== SAG13 (Senescence-associated protein 13) in Arabidopsis thaliana ==

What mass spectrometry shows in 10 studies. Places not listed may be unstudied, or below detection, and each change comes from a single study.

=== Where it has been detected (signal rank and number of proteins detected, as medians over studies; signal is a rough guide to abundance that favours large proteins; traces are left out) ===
• shoot: rank 2300 of 6100 (2 studies, 1800 to 2800)
• leaf epidermis: rank 1800 of 3700 (1 study)
• leaf epidermis (Arabidopsis thaliana with Fusarium graminearum): rank 1900 of 3600 (1 study)
• whole plant: rank 3600 of 8300 (2 studies, 2200 to 4900)

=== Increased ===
• leaves of mature rosette of Arabidopsis thaliana; ciaf1-1 mutant vs wild type Col-0: 1.9× (n=2)
• leaves of 28-day-old Arabidopsis thaliana plants; pNHP1 line vs wild type: 1.8× (n=3)
• leaves of 28-day-old Arabidopsis thaliana plants; pNHP2 line vs wild type: 2.2× (n=3)
• rosette leaves of 7-week-old Arabidopsis thaliana Col-0 plants grown in short days; gnat7 knockout vs wild type: 1.6× (n=4)
• 12-day-old Arabidopsis thaliana seedlings; snap33-1 mutant vs wild type: 6.4× (n=3)
• whole Arabidopsis thaliana plants; var1-1 mutant vs wild type, under cold stress at 12 °C: quantified only in var1 cold (n=3)
• Arabidopsis thaliana Col-0 plants; nitrogen starvation vs control with nitrogen: 6.5× (n=4)
• Arabidopsis thaliana plants; nitrogen starvation vs control with nitrogen, in atg5 knockout: 11× (n=4)
• Arabidopsis thaliana plants; nitrogen starvation vs control with nitrogen, in atg7 knockout: 3.3× (n=4)
• Arabidopsis thaliana plants; nitrogen starvation vs control with nitrogen, in atg8 nine-gene mutant: 2.3× (n=4)